== Tc00.1047053510301.30 Uncharacterized protein in Trypanosoma cruzi ==

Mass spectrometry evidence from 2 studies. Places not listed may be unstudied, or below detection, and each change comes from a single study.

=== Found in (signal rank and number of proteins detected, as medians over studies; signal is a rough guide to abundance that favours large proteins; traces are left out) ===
- epimastigotes  no. 4500 of 7500 (1 study)

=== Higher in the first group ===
- metacyclic trypomastigotes vs epimastigotes — Trypanosoma cruzi Sylvio X10 metacyclic trypomastigotes purified from culture vs Trypanosoma cruzi Sylvio X10 epimastigotes from axenic culture — 2.8-fold (n=4)
- cell-derived trypomastigotes vs epimastigotes — Trypanosoma cruzi Sylvio X10 cell culture-derived trypomastigotes from infected H9-C2 cardiomyocyte cultures vs Trypanosoma cruzi Sylvio X10 epimastigotes from axenic culture — 1.9-fold (n=4)